TSPAN1 Tetraspanin-1, Homo sapiens [O60635]

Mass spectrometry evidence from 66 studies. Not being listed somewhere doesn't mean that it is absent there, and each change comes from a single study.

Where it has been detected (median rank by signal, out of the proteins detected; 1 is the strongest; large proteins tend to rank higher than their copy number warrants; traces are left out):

semen [rank 190 of 1300 (2 studies, 72 to 300)]
intestinal organoid monolayers (Homo sapiens with microbial community) [rank 520 of 6300 (1 study)]
sputum [rank 350 of 1800 (3 studies, 160 to 360)]
seminal plasma [rank 260 of 780 (1 study)]
air-liquid interface bronchial epithelial cultures (Homo sapiens with Rhinovirus C) [rank 570 of 1900 (1 study)]
prostate cancer organoids [rank 1200 of 7100 (1 study)]
jejunal enteroids [rank 1100 of 6700 (1 study)]
prostate [rank 750 of 2500 (2 studies, 150 to 1400)]
thyroid [rank 790 of 2200 (1 study)]
keratinocytes [rank 1100 of 4000 (3 studies, 780 to 1900)]
AsPC-1 cells [rank 910 of 2500 (1 study)]
urine [rank 1000 of 2200 (3 studies, 620 to 1600)]
pancreatic ductal adenocarcinoma xenograft (Homo sapiens with Mus musculus) [rank 1100 of 2800 (1 study)]
colorectal tumor [rank 2000 of 8000 (2 studies, 1800 to 2300)]
intestinal epithelial cell monolayers [rank 1700 of 5500 (1 study)]
nasal epithelium ALI culture [rank 1500 of 4300 (1 study)]
sperm [rank 1200 of 2600 (3 studies, 740 to 1400)]
tear fluid [rank 1300 of 2700 (2 studies, 740 to 1800)]
patient-derived tumoroids [rank 2000 of 6600 (1 study)]
nasal epithelium ALI culture (Homo sapiens with Severe acute respiratory syndrome coronavirus 2) [rank 1700 of 4300 (1 study)]
HPAF-II cells [rank 1400 of 2700 (3 studies, 860 to 2300)]
amniotic fluid cells [rank 1400 of 2700 (1 study)]
CFPAC-1 cells [rank 1400 of 2300 (1 study)]
LS1034 cells [rank 2600 of 7900 (1 study)]
Hs 766T cells [rank 1600 of 2700 (1 study)]
Capan-2 cells [rank 1600 of 2400 (1 study)]
OE33 cells [rank 2200 of 4600 (2 studies, 2100 to 2300)]
enteroids [rank 3000 of 6300 (1 study)]
HT-29 cells [rank 4000 of 9400 (2 studies, 2800 to 5300)]
DLD-1 cells [rank 3800 of 6700 (2 studies, 2100 to 5500)]
AGS cells [rank 3500 of 5300 (3 studies, 2500 to 4200)]
HaCaT cells [rank 5300 of 9000 (2 studies, 4600 to 6000)]
skin organoid epidermis [rank 4700 of 7100 (1 study)]
LS180 cells [rank 7300 of 11000 (1 study)]

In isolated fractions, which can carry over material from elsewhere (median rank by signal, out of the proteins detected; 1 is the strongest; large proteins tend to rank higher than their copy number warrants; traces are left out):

MCF10A cells, extracellular vesicles [rank 110 of 2100 (1 study)]
nasal epithelial cells, mucus [rank 310 of 4000 (1 study)]
amniotic fluid, extracellular vesicles [rank 260 of 2600 (2 studies, 26 to 490)]
bronchial epithelial cells, mucus [rank 320 of 4000 (1 study)]
ascites, extracellular vesicles [rank 250 of 1500 (1 study)]
urine, extracellular vesicles [rank 270 of 1500 (7 studies, 53 to 810)]
saliva, extracellular vesicles [rank 190 of 660 (1 study)]
seminal plasma, extracellular vesicles [rank 420 of 2200 (1 study)]
COLO 205 cells, extracellular vesicles [rank 600 of 2100 (1 study)]
LS1034 cells, culture medium [rank 1400 of 5700 (1 study)]

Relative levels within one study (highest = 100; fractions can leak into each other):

pancreas cancer cell lines 100, stomach cancer cell lines 61, upper aerodigestive tract cancer cell lines 52, endometrium cancer cell lines 35, down to central nervous system cancer cell lines 7
HCC70 cells 100, HCC1954 cells 36, BT-549 cells 29, HCC1937 cells 28, down to LCC2 cells 14
HCC1419 cells 100, HCC1143 cells 9, BT-20 cells 9, SUM149PT cells 8, down to MDA-MB-157 cells 5

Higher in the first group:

term vs second trimester gestation — extracellular vesicles isolated from human amniotic fluid — 2.9x (n=6)
STBD1 siRNA knockdown vs control siRNA — human clear cell renal cell carcinoma (ccRCC) cell line cells — 3.3x (n=3)
CAVIN1 knockdown vs non-targeting control siRNA — human HT-29 colorectal adenocarcinoma cells — 1.6x (n=6)
basal-out suspension culture vs Matrigel culture, both in differentiation medium for 6 days — human jejunal enteroids derived from adult stem cells — 6x (n=4)
apical-out suspension culture vs Matrigel culture, both in differentiation medium for 6 days — human jejunal enteroids derived from adult stem cells — 2.7x (n=4)

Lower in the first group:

gefitinib-resistant HCC827/GR vs parental HCC827 — human HCC827 lung adenocarcinoma cells — quantified only in HCC827 parental (n=3)
radioresistant OE33R vs parental radiosensitive OE33P — human OE33 oesophageal adenocarcinoma cells — 1.8x (n=4)
sotorasib (3 days) vs DMSO — human pancreatic ductal adenocarcinoma cells — 1.8x (n=3)
5 uM brequinar (7 days) vs DMSO — human PaTu-8902 pancreatic cancer cells — 2.3x (n=3)
recipients 4 weeks after transplantation vs donors before transplantation — urine of people in living kidney transplantation — 2.2x (n=23)
recipients 1 year after transplantation vs donors before transplantation — urine of people in living kidney transplantation — 2.2x (n=4)

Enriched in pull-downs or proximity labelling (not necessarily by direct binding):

basolateral biotinylated pull-down vs non-biotinylated background — NeutrAvidin pull-downs from polarized human T84 cell monolayers on transwell inserts — 2.7x (n=4)

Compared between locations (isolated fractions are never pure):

ductal organoids vs exocrine tissue — Homo sapiens — quantified only in Ductal organoids (n=2)
small extracellular vesicles vs cell lysate — human SW480 colorectal cancer cells — quantified only in SW480 sEV (n=3)